Bos taurus ARF1, ADP-ribosylation factor 1 [P84080]

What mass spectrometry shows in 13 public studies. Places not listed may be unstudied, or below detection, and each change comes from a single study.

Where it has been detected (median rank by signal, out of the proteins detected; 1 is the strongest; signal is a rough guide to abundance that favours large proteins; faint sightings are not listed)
soft palate epithelial cells (Bos taurus with Foot-and-mouth disease virus)	#84 of 2400 (1 study)
myoblasts	#160 of 4800 (1 study)
MDBK cells	#230 of 3100 (1 study)
MDBK cells (Bos taurus with Caprine alphaherpesvirus 1)	#230 of 3100 (1 study)
kidney	#320 of 5200 (1 study)
milk	#56 of 160 (1 study)
arcuate nucleus	#360 of 4300 (1 study)
corpus luteum	#280 of 1700 (1 study)
granulosa cells	#540 of 4100 (1 study)
kefir (microbial community with Bos taurus)	#230 of 390 (1 study)
rumen epithelium	#900 of 3000 (1 study)
sperm	#1000 of 2000 (2 studies, 600 to 1400)

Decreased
culture medium of knee articular cartilage explants from 1-2-week-old calves; TNFα/IL-6/sIL-6R cytokines vs untreated: 2.3-fold (n=3)